**SAOUHSC_00927 (Oligopeptide ABC transporter, substrate-binding protein, putative), Staphylococcus aureus**

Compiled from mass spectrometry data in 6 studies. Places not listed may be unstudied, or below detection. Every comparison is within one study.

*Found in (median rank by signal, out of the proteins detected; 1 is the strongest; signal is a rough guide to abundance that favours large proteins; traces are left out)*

  cultured cells; rank 890 of 1600 (5 studies, 250 to 920)

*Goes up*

  Staphylococcus aureus NCTC 8325 cells grown in B medium; sorafenib-resistant isolate (3rd) vs wild type: 5.3-fold (n=4)
  culture supernatant of Staphylococcus aureus NCTC 8325 cells; sorafenib (1.5 µM) vs DMSO: 2.9-fold (n=4)
  Staphylococcus aureus NCTC 8325 cultures in exponential growth phase; 3.13 µM I16 vs DMSO, exponential phase: 2.8-fold (n=3)

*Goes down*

  Staphylococcus aureus USA300 JE2 strains grown in Mueller-Hinton broth; monensin-resistant mutant 1 vs susceptible parent strain: 1.3-fold (n=2)
  Staphylococcus aureus USA300 JE2 strains grown in Mueller-Hinton broth; monensin-resistant mutant 2 vs susceptible parent strain: 2.4-fold (n=2)
  Staphylococcus aureus USA300 JE2 strains grown in Mueller-Hinton broth; monensin-resistant mutant 3 vs susceptible parent strain: 2.2-fold (n=2)
  Staphylococcus aureus USA300 JE2 strains grown in Mueller-Hinton broth; monensin-resistant mutant 4 vs susceptible parent strain: 2.7-fold (n=2)